Title: pnkp.S, polynucleotide kinase 3-phosphatase isoform X1, Xenopus laevis

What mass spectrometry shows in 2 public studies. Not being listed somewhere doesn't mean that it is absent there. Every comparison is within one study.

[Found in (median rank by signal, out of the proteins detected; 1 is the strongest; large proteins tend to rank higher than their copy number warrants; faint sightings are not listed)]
oocytes | no. 3200 of 5100 (1 study)

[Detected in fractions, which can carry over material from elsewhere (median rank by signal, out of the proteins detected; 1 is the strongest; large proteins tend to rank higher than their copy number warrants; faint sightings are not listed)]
egg extract, chromatin | no. 6 of 1200 (1 study)

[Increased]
UV-C (2000 J/m2) treated vs untreated sperm chromatin, both in mock-depleted extract, in chromatin-bound proteins from sperm chromatin incubated in Xenopus laevis egg extract: 2.4× (n=4)